RHTO_05797, Acyl-CoA dehydrogenase in Rhodotorula toruloides

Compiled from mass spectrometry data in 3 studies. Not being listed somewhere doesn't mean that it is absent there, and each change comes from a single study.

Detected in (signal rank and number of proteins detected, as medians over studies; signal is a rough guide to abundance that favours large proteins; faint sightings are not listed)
cultured cells  no. 1200 of 2800 (3 studies, 690 to 1700)

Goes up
168 h late stationary phase vs 48 h exponential phase, in Rhodotorula toruloides cells grown on xylose in batch bioreactors: 1.5x (n=3)

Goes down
adapted strain with 20 mmol/L H2O2 (171 h) vs parental strain without H2O2 (168 h), both in late stationary phase, in Rhodotorula toruloides cells grown on xylose in batch bioreactors: 1.5x (n=3)